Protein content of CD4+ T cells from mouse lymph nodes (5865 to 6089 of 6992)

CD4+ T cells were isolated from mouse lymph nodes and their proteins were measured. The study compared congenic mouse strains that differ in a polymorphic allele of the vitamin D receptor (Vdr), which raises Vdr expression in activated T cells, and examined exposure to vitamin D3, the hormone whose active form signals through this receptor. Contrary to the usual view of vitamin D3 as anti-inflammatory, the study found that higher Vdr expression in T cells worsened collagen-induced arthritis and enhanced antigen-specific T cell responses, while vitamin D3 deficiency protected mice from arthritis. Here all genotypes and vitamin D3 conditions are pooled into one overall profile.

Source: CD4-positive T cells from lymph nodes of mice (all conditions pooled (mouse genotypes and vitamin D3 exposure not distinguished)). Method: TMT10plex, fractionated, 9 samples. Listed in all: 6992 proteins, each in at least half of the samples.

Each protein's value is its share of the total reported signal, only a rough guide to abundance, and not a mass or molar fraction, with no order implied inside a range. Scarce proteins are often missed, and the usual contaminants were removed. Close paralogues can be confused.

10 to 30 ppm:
  Abl1 (Tyrosine-protein kinase ABL1)
  Akt3 (RAC-gamma serine/threonine-protein kinase)
  Ap4e1 (AP-4 complex subunit epsilon-1)
  Axin1 (Axin-1)
  Bfar (Bifunctional apoptosis regulator)
  Camk1d (Calcium/calmodulin-dependent protein kinase type 1D)
  Camkk2 (Calcium/calmodulin-dependent protein kinase kinase 2)
  Ccdc174 (Coiled-coil domain-containing protein 174)
  Ccnl2 (Cyclin-L2)
  Ccser2 (Serine-rich coiled-coil domain-containing protein 2)
  Cdk10 (Cyclin-dependent kinase 10)
  Cep131 (Centrosomal protein of 131 kDa)
  Ces4a (Carboxylesterase 4A)
  Chek2 (Serine/threonine-protein kinase Chk2)
  Cnot6 (CCR4-NOT transcription complex subunit 6)
  Cntrob (Centrobin)
  Coa8 (Cytochrome c oxidase assembly factor 8)
  Cryl1 (Lambda-crystallin homolog)
  Cutc (Copper homeostasis protein cutC homolog)
  Cyb5r4 (Cytochrome b5 reductase 4)
  Dgke (Diacylglycerol kinase epsilon)
  Dgkh (Diacylglycerol kinase eta)
  Dhdh (Trans-1,2-dihydrobenzene-1,2-diol dehydrogenase)
  Dusp4 (Dual specificity protein phosphatase 4)
  E2f2 (Transcription factor E2F2)
  E2f8 (Transcription factor E2F8)
  Ehhadh (Peroxisomal bifunctional enzyme)
  Elmod2 (ELMO domain-containing protein 2)
  Fbxo45 (F-box/SPRY domain-containing protein 1)
  Firrm (FIGNL1-interacting regulator of recombination and mitosis)
  Frmd8 (FERM domain-containing protein 8)
  Gan (Gigaxonin)
  Golm2 (Protein GOLM2)
  Gpn1 (GPN-loop GTPase 1)
  Hax1 (HCLS1-associated protein X-1)
  Hemk1 (MTRF1L release factor glutamine methyltransferase)
  Hspa1a/Hspa1b (Heat shock 70 kDa protein 1A)
  Isoc2b (Isochorismatase domain-containing protein 2B)
  Lrrc45 (Leucine-rich repeat-containing protein 45)
  Lrrk2 (Leucine-rich repeat serine/threonine-protein kinase 2)
  Lysmd1 (LysM and putative peptidoglycan-binding domain-containing protein 1)
  Med19 (Mediator of RNA polymerase II transcription subunit 19)
  Mettl18 (Histidine protein methyltransferase 1 homolog)
  Mfsd5 (Molybdate-anion transporter)
  Msl3 (MSL complex subunit 3)
  Mto1 (5-taurinomethyluridine-[tRNA] synthase subunit MTO1, mitochondrial)
  Nmnat1 (Nicotinamide/nicotinic acid mononucleotide adenylyltransferase 1)
  Nudt13 (NAD(P)H pyrophosphatase NUDT13, mitochondrial)
  Nudt16l1 (Tudor-interacting repair regulator protein)
  Nudt4 (Diphosphoinositol polyphosphate phosphohydrolase 2)
  Nxt1 (NTF2-related export protein 1)
  Pag1 (Phosphoprotein associated with glycosphingolipid-enriched microdomains 1)
  Pgghg (Protein-glucosylgalactosylhydroxylysine glucosidase)
  Phf19 (PHD finger protein 19)
  Polg2 (DNA polymerase subunit gamma-2)
  Polr2d (DNA-directed RNA polymerase II subunit RPB4)
  Pptc7 (Protein phosphatase PTC7 homolog)
  Prdm10 (PR domain zinc finger protein 10)
  Pttg1 (Securin)
  Rab12 (Ras-related protein Rab-12)
  Rab23 (Ras-related protein Rab-23)
  Ralgps2 (Ras-specific guanine nucleotide-releasing factor RalGPS2)
  Rbm48 (RNA-binding protein 48)
  Rc3h1 (Roquin-1)
  Rere (Arginine-glutamic acid dipeptide repeats protein)
  Rgs19 (Regulator of G-protein signaling 19)
  Rmi2 (RecQ-mediated genome instability protein 2)
  Rnf185 (E3 ubiquitin-protein ligase RNF185)
  Sergef (Secretion-regulating guanine nucleotide exchange factor)
  Serpinf1 (Pigment epithelium-derived factor)
  Sirt5 (NAD-dependent protein deacylase sirtuin-5, mitochondrial)
  Smcr8 (Guanine nucleotide exchange protein SMCR8)
  Spint2 (Kunitz-type protease inhibitor 2)
  Sqor (Sulfide:quinone oxidoreductase, mitochondrial)
  Ssh1 (Protein phosphatase Slingshot homolog 1)
  Taf11 (Transcription initiation factor TFIID subunit 11)
  Tbc1d22b (TBC1 domain family, member 22B)
  Tbc1d25 (TBC1 domain family member 25)
  Tbck (TBC domain-containing protein kinase-like protein)
  Tesc (Calcineurin B homologous protein 3)
  Tmem161b (Transmembrane protein 161B)
  Tmub1 (Transmembrane and ubiquitin-like domain-containing protein 1)
  Tnk2 (Activated CDC42 kinase 1)
  Traf7 (E3 ubiquitin-protein ligase TRAF7)
  Trav6n-6 (T cell receptor alpha variable 6N-6)
  Trim27 (Zinc finger protein RFP)
  Trps1 (Zinc finger transcription factor Trps1)
  Tvp23b (Golgi apparatus membrane protein TVP23 homolog B)
  Ube3d (E3 ubiquitin-protein ligase E3D)
  Ung (Uracil-DNA glycosylase)
  Uqcrh (Cytochrome b-c1 complex subunit 6, mitochondrial)
  Usf2 (Upstream stimulatory factor 2)
  Washc3 (WASH complex subunit 3)
  Ydjc (Carbohydrate deacetylase)
  Zbtb38 (Zinc finger and BTB domain-containing protein 38)
  Zcchc10 (Zinc finger CCHC domain-containing protein 10)
  Zer1 (Protein zer-1 homolog)
  Zfp456 (Zinc finger protein 456)
  Zfp825 (Zinc finger protein 825)
  Zmiz2 (Zinc finger MIZ domain-containing protein 2)
  Znf574 (Zinc finger protein 574)
  Znf740 (Zinc finger protein 740)

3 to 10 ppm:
  Abcb10 (ATP-binding cassette sub-family B member 10, mitochondrial)
  Ablim3 (Actin-binding LIM protein 3)
  Acad10 (Acyl-CoA dehydrogenase family member 10)
  Acd (Adrenocortical dysplasia protein)
  Akr1b8 (Aldose reductase-related protein 2)
  Akr1c12 (Aldo-keto reductase a)
  Alkbh7 (Alpha-ketoglutarate-dependent dioxygenase alkB homolog 7, mitochondrial)
  Anxa3 (Annexin A3)
  Atg13 (Autophagy-related protein 13)
  B4galt3 (Beta-1,4-galactosyltransferase 3)
  Bad (Bcl2-associated agonist of cell death)
  Baz2b (Bromodomain adjacent to zinc finger domain protein 2B)
  Bbc3 (Bcl-2-binding component 3)
  Bckdhb (2-oxoisovalerate dehydrogenase subunit beta, mitochondrial)
  Bloc1s4 (Biogenesis of lysosome-related organelles complex 1 subunit 4)
  Calcoco1 (Calcium-binding and coiled-coil domain-containing protein 1)
  Ccdc71 (Coiled-coil domain-containing protein 71)
  Cdca7 (Cell division cycle-associated protein 7)
  Cdkn2c (Cyclin-dependent kinase 4 inhibitor C)
  Cep72 (Centrosomal protein of 72 kDa)
  Ces2g (Carboxylic ester hydrolase)
  Cldnd1 (Claudin domain-containing protein 1)
  Clip2 (CAP-Gly domain-containing linker protein 2)
  Cmtm6 (CKLF-like MARVEL transmembrane domain-containing protein 6)
  Col1a1 (Collagen alpha-1(I) chain)
  Cox7a2l (Cytochrome c oxidase subunit 7A2-like, mitochondrial)
  Crat (Carnitine O-acetyltransferase)
  Cript (Cysteine-rich PDZ-binding protein)
  Crtap (Cartilage-associated protein)
  Csnk1g1 (Casein kinase I isoform gamma-1)
  Ctsl (Procathepsin L)
  Ddit3 (DNA damage-inducible transcript 3 protein)
  Decr2 (Peroxisomal 2,4-dienoyl-CoA reductase [(3E)-enoyl-CoA-producing])
  Dixdc1 (Dixin)
  Dnah2 (Dynein axonemal heavy chain 2)
  Dnase2 (Deoxyribonuclease-2-alpha)
  Dpm3 (Dolichol-phosphate mannosyltransferase subunit 3)
  Dpy19l3 (Protein C-mannosyl-transferase DPY19L3)
  Eapp (E2F-associated phosphoprotein)
  Edem3 (ER degradation-enhancing alpha-mannosidase-like protein 3)
  Eif2ak3 (Eukaryotic translation initiation factor 2-alpha kinase 3)
  Enpp4 (Bis(5'-adenosyl)-triphosphatase enpp4)
  Entpd5 (Ectonucleoside triphosphate diphosphohydrolase 5)
  Evi2b (Protein EVI2B)
  Faap100 (Fanconi anemia core complex-associated protein 100)
  Fam120c (Constitutive coactivator of PPAR-gamma-like protein 2)
  Fbxl15 (F-box/LRR-repeat protein 15)
  Fbxo33 (F-box only protein 33)
  Fdx2 (Ferredoxin-2, mitochondrial)
  Fignl1 (Fidgetin-like protein 1)
  Gatad1 (GATA zinc finger domain-containing protein 1)
  Gatb (Glutamyl-tRNA(Gln) amidotransferase subunit B, mitochondrial)
  Gfi1 (Zinc finger protein Gfi-1)
  Gtpbp10 (GTP-binding protein 10)
  Hdac10 (Polyamine deacetylase HDAC10)
  Hmgxb4 (High mobility group protein 2-like 1)
  Ifi203 (Interferon-activable protein 203)
  Ing2 (Inhibitor of growth protein 2)
  Ipp (Actin-binding protein IPP)
  Iqcb1 (IQ calmodulin-binding motif-containing protein 1)
  Iqgap3 (IQ motif containing GTPase activating protein 3)
  Kifap3 (Kinesin-associated protein 3)
  Klf16 (Krueppel-like factor 16)
  Lnx2 (Ligand of Numb protein X 2)
  Lrrc8d (Volume-regulated anion channel subunit LRRC8D)
  Lsm11 (U7 snRNA-associated Sm-like protein LSm11)
  Lsm7 (U6 snRNA-associated Sm-like protein LSm7)
  Mbip (MAP3K12-binding inhibitory protein 1)
  Mllt10 (Protein AF-10)
  Mrtfa (Myocardin-related transcription factor A)
  Myo19 (Unconventional myosin-XIX)
  Nek6 (Serine/threonine-protein kinase Nek6)
  Orai2 (Protein orai-2)
  Ostm1 (Osteopetrosis-associated transmembrane protein 1)
  P2ry10 (Putative P2Y purinoceptor 10)
  Panx1 (Pannexin-1)
  Papolg (Poly(A) polymerase gamma)
  Pdcd7 (Programmed cell death protein 7)
  Pign (GPI ethanolamine phosphate transferase 1)
  Plcl1 (Inactive phospholipase C-like protein 1)
  Pomp (Proteasome maturation protein)
  Pten (Phosphatidylinositol 3,4,5-trisphosphate 3-phosphatase and dual-specificity protein phosphatase PTEN)
  Ptprj (Receptor-type tyrosine-protein phosphatase eta)
  Pyroxd1 (Pyridine nucleotide-disulfide oxidoreductase domain-containing protein 1)
  Rab4b (Ras-related protein Rab-4B)
  Rexo1 (RNA exonuclease 1 homolog)
  Rhob (Rho-related GTP-binding protein RhoB)
  Rslcan18 (Regulator of sex-limitation candidate 18)
  Rspry1 (RING finger and SPRY domain-containing protein 1)
  Rusf1 (RUS family member 1)
  S100pbp (S100P-binding protein)
  Sesn2 (Sestrin-2)
  Sfmbt1 (Scm-like with four MBT domains protein 1)
  Slc12a4 (Solute carrier family 12 member 4)
  Slc12a7 (Solute carrier family 12 member 7)
  Slc39a6 (Zinc transporter ZIP6)
  Slc9a9 (Sodium/hydrogen exchanger 9)
  Smad3 (Mothers against decapentaplegic homolog 3)
  Smpd1 (Sphingomyelin phosphodiesterase)
  Snrnp48 (U11/U12 small nuclear ribonucleoprotein 48 kDa protein)
  Spcs3 (Signal peptidase complex subunit 3)
  Stard3 (StAR-related lipid transfer protein 3)
  Stk25 (Serine/threonine-protein kinase 25)
  Sytl1 (Synaptotagmin-like protein 1)
  Taf1a (TATA box-binding protein-associated factor RNA polymerase I subunit A)
  Taf1c (TATA box-binding protein-associated factor RNA polymerase I subunit C)
  Tbc1d20 (TBC1 domain family member 20)
  Tmc6 (Transmembrane channel-like protein 6)
  Tmem9 (Proton-transporting V-type ATPase complex assembly regulator TMEM9)
  Traf3ip2 (E3 ubiquitin ligase TRAF3IP2)
  Tsr3 (18S rRNA aminocarboxypropyltransferase)
  Unc119 (Protein unc-119 homolog A)
  Upp1 (Uridine phosphorylase 1)
  Vcf1 (VCP nuclear cofactor family member 1)
  Vcpkmt (Protein N-lysine methyltransferase METTL21D)
  Wdr45b (WD repeat domain phosphoinositide-interacting protein 3)
  Wdtc1 (WD and tetratricopeptide repeats protein 1)
  Zbed6 (Zinc finger BED domain-containing protein 6)
  Zfp41 (Zinc finger protein 41)
  Zhx3 (Zinc fingers and homeoboxes protein 3)
  Znf318 (Zinc finger protein 318)
  Znf414 (Zinc finger protein 414)
  Znf511 (Zinc finger protein 511)